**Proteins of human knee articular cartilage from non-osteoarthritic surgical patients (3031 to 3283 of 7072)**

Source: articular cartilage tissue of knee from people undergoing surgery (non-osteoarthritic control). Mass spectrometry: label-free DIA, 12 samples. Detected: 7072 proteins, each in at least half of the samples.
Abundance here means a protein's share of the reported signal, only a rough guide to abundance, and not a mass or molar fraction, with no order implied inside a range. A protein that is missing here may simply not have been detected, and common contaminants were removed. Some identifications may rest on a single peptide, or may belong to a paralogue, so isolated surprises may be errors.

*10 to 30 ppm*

| symbol | protein id | description |
| --- | --- | --- |
| ABCF2 | Q9UG63 | ATP-binding cassette sub-family F member 2 |
| ABHD16A | O95870 | Phosphatidylserine lipase ABHD16A |
| ABI2 | Q9NYB9 | Abl interactor 2 |
| ABLIM1 | O14639 | Actin-binding LIM protein 1 |
| ACADL | P28330 | Long-chain specific acyl-CoA dehydrogenase, mitochondrial |
| ACOT7 | O00154 | Cytosolic acyl coenzyme A thioester hydrolase |
| ACSS3 | Q9H6R3 | Acyl-CoA synthetase short-chain family member 3, mitochondrial |
| ACTR10 | Q9NZ32 | Actin-related protein 10 |
| ACVR1 | Q04771 | Activin receptor type-1 |
| ADA | P00813 | Adenosine deaminase |
| ADD2 | P35612 | Beta-adducin |
| ADO | Q96SZ5 | 2-aminoethanethiol dioxygenase |
| AGL | P35573 | Glycogen debranching enzyme |
| AGPAT1 | Q99943 | 1-acyl-sn-glycerol-3-phosphate acyltransferase alpha |
| ALDH18A1 | P54886 | Delta-1-pyrroline-5-carboxylate synthase |
| ALDH1A3 | P47895 | Retinaldehyde dehydrogenase 3 |
| ALOX5 | P09917 | Polyunsaturated fatty acid 5-lipoxygenase |
| ANGPTL7 | O43827 | Angiopoietin-related protein 7 |
| AP1S2 | P56377 | AP-1 complex subunit sigma-2 |
| AP3M2 | P53677 | AP-3 complex subunit mu-2 |
| ARAP3 | Q8WWN8 | Arf-GAP with Rho-GAP domain, ANK repeat and PH domain-containing protein 3 |
| ARHGEF2 | Q92974 | Rho guanine nucleotide exchange factor 2 |
| ARMT1 | Q9H993 | Damage-control phosphatase ARMT1 |
| ARRDC1 | Q8N5I2 | Arrestin domain-containing protein 1 |
| ASNS | P08243 | Asparagine synthetase [glutamine-hydrolyzing] |
| ATP13A1 | Q9HD20 | Endoplasmic reticulum transmembrane helix translocase |
| B3GNT7 | Q8NFL0 | UDP-GlcNAc:betaGal beta-1,3-N-acetylglucosaminyltransferase 7 |
| B4GALT4 | O60513 | Beta-1,4-galactosyltransferase 4 |
| BASP1 | P80723 | Brain acid soluble protein 1 |
| BBOX1 | O75936 | Gamma-butyrobetaine dioxygenase |
| BCHE | P06276 | Cholinesterase |
| BICC1 | Q9H694 | Protein bicaudal C homolog 1 |
| BTF3L4 | Q96K17 | Transcription factor BTF3 homolog 4 |
| CBX5 | P45973 | Chromobox protein homolog 5 |
| CCAR2 | Q8N163 | Cell cycle and apoptosis regulator protein 2 |
| CCDC127 | Q96BQ5 | Coiled-coil domain-containing protein 127 |
| CCDC25 | Q86WR0 | Coiled-coil domain-containing protein 25 |
| CCNY | Q8ND76 | Cyclin-Y |
| CD55 | P08174 | Complement decay-accelerating factor |
| CDV3 | Q9UKY7 | Protein CDV3 homolog |
| CHL1 | O00533 | Neural cell adhesion molecule L1-like protein |
| CHSY1 | Q86X52 | Chondroitin sulfate synthase 1 |
| CLPB | Q9H078 | Mitochondrial disaggregase |
| COX17 | Q14061 | Cytochrome c oxidase copper chaperone |
| CPAMD8 | Q8IZJ3 | C3 and PZP-like alpha-2-macroglobulin domain-containing protein 8 |
| CPVL | Q9H3G5 | Probable serine carboxypeptidase CPVL |
| CSTF1 | Q05048 | Cleavage stimulation factor subunit 1 |
| CSTF2 | P33240 | Cleavage stimulation factor subunit 2 |
| CTDSP1 | Q9GZU7 | Carboxy-terminal domain RNA polymerase II polypeptide A small phosphatase 1 |
| CXCL14 | O95715 | C-X-C motif chemokine 14 |
| CYP2A6 | P11509 | Cytochrome P450 2A6 |
| DDAH1 | O94760 | N(G),N(G)-dimethylarginine dimethylaminohydrolase 1 |
| DDX42 | Q86XP3 | ATP-dependent RNA helicase DDX42 |
| DENND10 | Q8TCE6 | DENN domain-containing protein 10 |
| DERL2 | Q9GZP9 | Derlin-2 |
| DGLUCY | Q7Z3D6 | D-glutamate cyclase, mitochondrial |
| DLG1 | Q12959 | Disks large homolog 1 |
| DNPH1 | O43598 | 5-hydroxymethyl-dUMP N-hydrolase |
| DPY19L1 | Q2PZI1 | Protein C-mannosyl-transferase DPY19L1 |
| DR1 | Q01658 | Protein Dr1 |
| DUSP23 | Q9BVJ7 | Dual specificity protein phosphatase 23 |
| DYNLRB1 | Q9NP97 | Dynein light chain roadblock-type 1 |
| EIF1 | P41567 | Eukaryotic translation initiation factor 1 |
| EIF2A | Q9BY44 | Eukaryotic translation initiation factor 2A |
| EIF2S2 | P20042 | Eukaryotic translation initiation factor 2 subunit 2 |
| EIF3J | O75822 | Eukaryotic translation initiation factor 3 subunit J |
| EMC2 | Q15006 | ER membrane protein complex subunit 2 |
| EMC7 | Q9NPA0 | Endoplasmic reticulum membrane protein complex subunit 7 |
| ENTPD3 | O75355 | Ectonucleoside triphosphate diphosphohydrolase 3 |
| EPN2 | O95208 | Epsin-2 |
| EPS8 | Q12929 | Epidermal growth factor receptor kinase substrate 8 |
| ERLEC1 | Q96DZ1 | Endoplasmic reticulum lectin 1 |
| EXOC5 | O00471 | Exocyst complex component 5 |
| FAF1 | Q9UNN5 | FAS-associated factor 1 |
| FBXO4 | Q9UKT5 | F-box only protein 4 |
| FMNL2 | Q96PY5 | Formin-like protein 2 |
| GABARAP | O95166 | Gamma-aminobutyric acid receptor-associated protein |
| GABARAPL2 | P60520 | Gamma-aminobutyric acid receptor-associated protein-like 2 |
| GALNT1 | Q10472 | Polypeptide N-acetylgalactosaminyltransferase 1 |
| GALNT5 | Q7Z7M9 | Polypeptide N-acetylgalactosaminyltransferase 5 |
| GALT | P07902 | Galactose-1-phosphate uridylyltransferase |
| GCN1 | Q92616 | Stalled ribosome sensor GCN1 |
| GGPS1 | O95749 | Geranylgeranyl pyrophosphate synthase |
| GLS | O94925 | Glutaminase kidney isoform, mitochondrial |
| GLT8D1 | Q68CQ7 | Glycosyltransferase 8 domain-containing protein 1 |
| GMPS | P49915 | GMP synthase [glutamine-hydrolyzing] |
| GNPTG | Q9UJJ9 | N-acetylglucosamine-1-phosphotransferase subunit gamma |
| GOLGA5 | Q8TBA6 | Golgin subfamily A member 5 |
| GPR107 | Q5VW38 | Protein GPR107 |
| GSPT2 | Q8IYD1 | Eukaryotic peptide chain release factor GTP-binding subunit ERF3B |
| GTPBP4 | Q9BZE4 | GTP-binding protein 4 |
| GULP1 | Q9UBP9 | PTB domain-containing engulfment adapter protein 1 |
| HCFC1 | P51610 | Host cell factor 1 |
| HCK | P08631 | Tyrosine-protein kinase HCK |
| HDAC1 | Q13547 | Histone deacetylase 1 |
| HDGFL2 | Q7Z4V5 | Hepatoma-derived growth factor-related protein 2 |
| HLA-E | P13747 | HLA class I histocompatibility antigen, alpha chain E |
| HMG20A | Q9NP66 | High mobility group protein 20A |
| HSD17B8 | Q92506 | (3R)-3-hydroxyacyl-CoA dehydrogenase |
| HUWE1 | Q7Z6Z7 | E3 ubiquitin-protein ligase HUWE1 |
| IFIT1 | P09914 | Antiviral innate immune response effector IFIT1 |
| IFT27 | Q9BW83 | Intraflagellar transport protein 27 homolog |
| IGHV1-24 | A0A0C4DH33 | Immunoglobulin heavy variable 1-24 |
| IGKV1-12/IGKV1D-12 | A0A0C4DH73 | Immunoglobulin kappa variable 1-12 |
| IGLL1 | P15814 | Immunoglobulin lambda-like polypeptide 1 |
| ILKAP | Q9H0C8 | Integrin-linked kinase-associated serine/threonine phosphatase 2C |
| IQSEC1 | Q6DN90 | IQ motif and SEC7 domain-containing protein 1 |
| ITGA11 | Q9UKX5 | Integrin alpha-11 |
| ITM2C | Q9NQX7 | Integral membrane protein 2C |
| JAM2 | P57087 | Junctional adhesion molecule B |
| JMJD7 | P0C870 | Bifunctional peptidase and (3S)-lysyl hydroxylase JMJD7 |
| JPT2 | Q9H910 | Jupiter microtubule associated homolog 2 |
| KPNA6 | O60684 | Importin subunit alpha-7 |
| KYAT3 | Q6YP21 | Kynurenine--oxoglutarate transaminase 3 |
| LACTB | P83111 | Serine beta-lactamase-like protein LACTB, mitochondrial |
| LCMT1 | Q9UIC8 | Leucine carboxyl methyltransferase 1 |
| LILRB5 | O75023 | Leukocyte immunoglobulin-like receptor subfamily B member 5 |
| LLGL1 | Q15334 | Lethal(2) giant larvae protein homolog 1 |
| LMO7 | Q8WWI1 | LIM domain only protein 7 |
| LSM8 | O95777 | U6 snRNA-associated Sm-like protein LSm8 |
| LSP1 | P33241 | Lymphocyte-specific protein 1 |
| LTBP1 | Q14766 | Latent-transforming growth factor beta-binding protein 1 |
| LTBP2 | Q14767 | Latent-transforming growth factor beta-binding protein 2 |
| LTBP4 | Q8N2S1 | Latent-transforming growth factor beta-binding protein 4 |
| MAN1A1 | P33908 | Mannosyl-oligosaccharide 1,2-alpha-mannosidase IA |
| MARS1 | P56192 | Methionine--tRNA ligase, cytoplasmic |
| MCCC1 | Q96RQ3 | Methylcrotonoyl-CoA carboxylase subunit alpha, mitochondrial |
| MDP1 | Q86V88 | Magnesium-dependent phosphatase 1 |
| MFSD10 | Q14728 | Major facilitator superfamily domain-containing protein 10 |
| MMP23B | O75900 | Matrix metalloproteinase-23 |
| MMUT | P22033 | Methylmalonyl-CoA mutase, mitochondrial |
| MPI | P34949 | Mannose-6-phosphate isomerase |
| MPV17 | P39210 | Mitochondrial inner membrane protein Mpv17 |
| MPZL1 | O95297 | Myelin protein zero-like protein 1 |
| MRPS17 | Q9Y2R5 | Small ribosomal subunit protein uS17m |
| MRPS21 | P82921 | Small ribosomal subunit protein bS21m |
| MRPS28 | Q9Y2Q9 | Small ribosomal subunit protein bS1m |
| MSH2 | P43246 | DNA mismatch repair protein Msh2 |
| MTX2 | O75431 | Metaxin-2 |
| MYEF2 | Q9P2K5 | Myelin expression factor 2 |
| MYO1F | O00160 | Unconventional myosin-If |
| MZT2B | Q6NZ67 | Mitotic-spindle organizing protein 2B |
| NCEH1 | Q6PIU2 | Neutral cholesterol ester hydrolase 1 |
| NCF2 | P19878 | Neutrophil cytosol factor 2 |
| NDUFA2 | O43678 | NADH dehydrogenase [ubiquinone] 1 alpha subcomplex subunit 2 |
| NDUFAF4 | Q9P032 | NADH dehydrogenase [ubiquinone] 1 alpha subcomplex assembly factor 4 |
| NELFB | Q8WX92 | Negative elongation factor B |
| NES | P48681 | Nestin |
| NFIC | P08651 | Nuclear factor 1 C-type |
| NFS1 | Q9Y697 | Cysteine desulfurase |
| NOLC1 | Q14978 | Nucleolar and coiled-body phosphoprotein 1 |
| NPNT | Q6UXI9 | Nephronectin |
| NPTX2 | P47972 | Neuronal pentraxin-2 |
| NRBP1 | Q9UHY1 | Nuclear receptor-binding protein |
| NSDHL | Q15738 | Sterol-4-alpha-carboxylate 3-dehydrogenase, decarboxylating |
| NUDT21 | O43809 | Cleavage and polyadenylation specificity factor subunit 5 |
| NUDT9 | Q9BW91 | ADP-ribose pyrophosphatase, mitochondrial |
| NXF1 | Q9UBU9 | Nuclear RNA export factor 1 |
| PAFAH1B3 | Q15102 | Platelet-activating factor acetylhydrolase IB subunit alpha1 |
| PAIP1 | Q9H074 | Polyadenylate-binding protein-interacting protein 1 |
| PARVG | Q9HBI0 | Gamma-parvin |
| PCYT2 | Q99447 | Ethanolamine-phosphate cytidylyltransferase |
| PDE12 | Q6L8Q7 | 2',5'-phosphodiesterase 12 |
| PDHX | O00330 | Pyruvate dehydrogenase protein X component, mitochondrial |
| PDLIM7 | Q9NR12 | PDZ and LIM domain protein 7 |
| PFAS | O15067 | Phosphoribosylformylglycinamidine synthase |
| PGM2L1 | Q6PCE3 | Glucose 1,6-bisphosphate synthase |
| PGP | A6NDG6 | Glycerol-3-phosphate phosphatase |
| PHKA2 | P46019 | Phosphorylase b kinase regulatory subunit alpha, liver isoform |
| PHLDB1 | Q86UU1 | Pleckstrin homology-like domain family B member 1 |
| PID1 | Q7Z2X4 | PTB-containing, cubilin and LRP1-interacting protein |
| PIGT | Q969N2 | GPI-anchor transamidase component PIGT |
| PIP4K2B | P78356 | Phosphatidylinositol 5-phosphate 4-kinase type-2 beta |
| PIP4P1 | Q86T03 | Type 1 phosphatidylinositol 4,5-bisphosphate 4-phosphatase |
| PITRM1 | Q5JRX3 | Presequence protease, mitochondrial |
| PLA2G4A | P47712 | Cytosolic phospholipase A2 |
| PLD1 | Q13393 | Phospholipase D1 |
| PLEKHA2 | Q9HB19 | Pleckstrin homology domain-containing family A member 2 |
| PLOD3 | O60568 | Multifunctional procollagen lysine hydroxylase and glycosyltransferase LH3 |
| PNPO | Q9NVS9 | Pyridoxine-5'-phosphate oxidase |
| POLDIP2 | Q9Y2S7 | Polymerase delta-interacting protein 2 |
| POLR2C | P19387 | DNA-directed RNA polymerase II subunit RPB3 |
| PPIL1 | Q9Y3C6 | Peptidyl-prolyl cis-trans isomerase-like 1 |
| PPP1R13L | Q8WUF5 | RelA-associated inhibitor |
| PRPF40A | O75400 | Pre-mRNA-processing factor 40 homolog A |
| PTPRM | P28827 | Receptor-type tyrosine-protein phosphatase mu |
| PTRH2 | Q9Y3E5 | Peptidyl-tRNA hydrolase 2, mitochondrial |
| PYCR3 | Q53H96 | Pyrroline-5-carboxylate reductase 3 |
| RAB22A | Q9UL26 | Ras-related protein Rab-22A |
| RAB4B | P61018 | Ras-related protein Rab-4B |
| RABIF | P47224 | Guanine nucleotide exchange factor MSS4 |
| RABL2B/RABL2A | Q9UNT1 | Rab-like protein 2B |
| RBM12 | Q9NTZ6 | RNA-binding protein 12 |
| RBM14 | Q96PK6 | RNA-binding protein 14 |
| RCC2 | Q9P258 | Protein RCC2 |
| REEP6 | Q96HR9 | Receptor expression-enhancing protein 6 |
| RELA | Q04206 | Transcription factor p65 |
| RFC4 | P35249 | Replication factor C subunit 4 |
| SAP18 | O00422 | Histone deacetylase complex subunit SAP18 |
| SCUBE1 | Q8IWY4 | Signal peptide, CUB and EGF-like domain-containing protein 1 |
| SDR39U1 | Q9NRG7 | Epimerase family protein SDR39U1 |
| SEC11C | Q9BY50 | Signal peptidase complex catalytic subunit SEC11C |
| SERPINB8 | P50452 | Serpin B8 |
| SF3B2 | Q13435 | Splicing factor 3B subunit 2 |
| SGTA | O43765 | Small glutamine-rich tetratricopeptide repeat-containing protein alpha |
| SH3BGRL2 | Q9UJC5 | SH3 domain-binding glutamic acid-rich-like protein 2 |
| SHPK | Q9UHJ6 | Sedoheptulokinase |
| SLC22A3 | O75751 | Solute carrier family 22 member 3 |
| SLC33A1 | O00400 | Acetyl-coenzyme A transporter 1 |
| SLC35B2 | Q8TB61 | Adenosine 3'-phospho 5'-phosphosulfate transporter 1 |
| SMAD2 | Q15796 | Mothers against decapentaplegic homolog 2 |
| SMAP2 | Q8WU79 | Stromal membrane-associated protein 2 |
| SMARCA5 | O60264 | SWI/SNF-related matrix-associated actin-dependent regulator of chromatin subfamily A member 5 |
| SNRNP200 | O75643 | U5 small nuclear ribonucleoprotein 200 kDa helicase |
| SP100 | P23497 | Nuclear autoantigen Sp-100 |
| SPATA20 | Q8TB22 | Spermatogenesis-associated protein 20 |
| SRGN | P10124 | Serglycin |
| SRSF4 | Q08170 | Serine/arginine-rich splicing factor 4 |
| STAG2 | Q8N3U4 | Cohesin subunit SA-2 |
| STBD1 | O95210 | Starch-binding domain-containing protein 1 |
| STK4 | Q13043 | Serine/threonine-protein kinase 4 |
| SUMF2 | Q8NBJ7 | Inactive C-alpha-formylglycine-generating enzyme 2 |
| SUOX | P51687 | Sulfite oxidase, mitochondrial |
| SYNE3 | Q6ZMZ3 | Nesprin-3 |
| TBL1XR1 | Q9BZK7 | F-box-like/WD repeat-containing protein TBL1XR1 |
| TGFB1 | P01137 | Transforming growth factor beta-1 proprotein |
| THSD4 | Q6ZMP0 | Thrombospondin type-1 domain-containing protein 4 |
| TMOD2 | Q9NZR1 | Tropomodulin-2 |
| TMT1B | Q6UX53 | Thiol S-methyltransferase TMT1B |
| TNFAIP8 | O95379 | Tumor necrosis factor alpha-induced protein 8 |
| TOP2B | Q02880 | DNA topoisomerase 2-beta |
| TPD52L1 | Q16890 | Tumor protein D53 |
| TPR | P12270 | Nucleoprotein TPR |
| TPST1 | O60507 | Protein-tyrosine sulfotransferase 1 |
| TRIM21 | P19474 | E3 ubiquitin-protein ligase TRIM21 |
| TRNT1 | Q96Q11 | CCA tRNA nucleotidyltransferase 1, mitochondrial |
| TSC22D4 | Q9Y3Q8 | TSC22 domain family protein 4 |
| UAP1L1 | Q3KQV9 | UDP-N-acetylhexosamine pyrophosphorylase-like protein 1 |
| UBE4A | Q14139 | Ubiquitin conjugation factor E4 A |
| UPP1 | Q16831 | Uridine phosphorylase 1 |
| UQCRB | P14927 | Cytochrome b-c1 complex subunit 7 |
| USE1 | Q9NZ43 | Vesicle transport protein USE1 |
| USF2 | Q15853 | Upstream stimulatory factor 2 |
| VMA12 | Q8N511 | Vacuolar ATPase assembly protein VMA12 |
| VPS25 | Q9BRG1 | Vacuolar protein-sorting-associated protein 25 |
| VPS33A | Q96AX1 | Vacuolar protein sorting-associated protein 33A |
| VTI1B | Q9UEU0 | Vesicle transport through interaction with t-SNAREs homolog 1B |
| WARS2 | Q9UGM6 | Tryptophan--tRNA ligase, mitochondrial |
| WASHC5 | Q12768 | WASH complex subunit 5 |
| WDR77 | Q9BQA1 | Methylosome protein WDR77 |
| YARS2 | Q9Y2Z4 | Tyrosine--tRNA ligase, mitochondrial |
| YBX1 | P67809 | Y-box-binding protein 1 |
| ZC3HAV1 | Q7Z2W4 | Zinc finger CCCH-type antiviral protein 1 |